Plasmodium falciparum PF3D7_0316600 – Formate-nitrite transporter

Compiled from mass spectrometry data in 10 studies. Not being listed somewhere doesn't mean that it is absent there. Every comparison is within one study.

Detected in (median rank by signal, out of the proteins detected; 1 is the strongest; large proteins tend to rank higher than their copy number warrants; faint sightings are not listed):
cultured cells (Plasmodium falciparum with Homo sapiens) | no. 73 of 2500 (1 study)
asexual blood stage (Plasmodium falciparum with Homo sapiens) | no. 190 of 5900 (1 study)
cultured cells | no. 180 of 3500 (3 studies, 120 to 260)
gametocytes | no. 350 of 3300 (2 studies, 75 to 620)
ookinetes | no. 380 of 1400 (1 study)
stage V gametocytes | no. 1300 of 2300 (1 study)

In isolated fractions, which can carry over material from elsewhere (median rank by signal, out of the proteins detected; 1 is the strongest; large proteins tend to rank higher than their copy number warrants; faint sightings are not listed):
gametocytes, 25-35% sucrose fraction | no. 63 of 1600 (1 study)
gametocytes, 35-45% sucrose fraction | no. 140 of 1700 (1 study)
gametocytes, 45-60% sucrose fraction | no. 150 of 1700 (1 study)

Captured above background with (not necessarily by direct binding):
streptavidin pull-downs from schizont-stage Plasmodium falciparum NF54 parasites cultured in human erythrocytes; PfSAMS-GFP-BirA pull-down vs wild-type NF54 control pull-down: quantified only in PfSAMS BioID (n=3)